Fitm2, Acyl-coenzyme A diphosphatase FITM2 in Drosophila melanogaster

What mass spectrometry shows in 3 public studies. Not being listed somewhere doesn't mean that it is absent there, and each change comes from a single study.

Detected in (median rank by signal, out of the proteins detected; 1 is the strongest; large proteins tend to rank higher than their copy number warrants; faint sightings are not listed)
• larva [#1800 of 5000 (1 study)]
• prepupa [#2900 of 6900 (1 study)]

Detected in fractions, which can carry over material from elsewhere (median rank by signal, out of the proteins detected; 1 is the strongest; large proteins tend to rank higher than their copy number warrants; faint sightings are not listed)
• S2 cells, lipid droplets [#1200 of 4100 (1 study)]

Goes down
• dissected guts of adult female Drosophila melanogaster; P. entomophila infection (16 h) vs uninfected: 1.9× (n=5)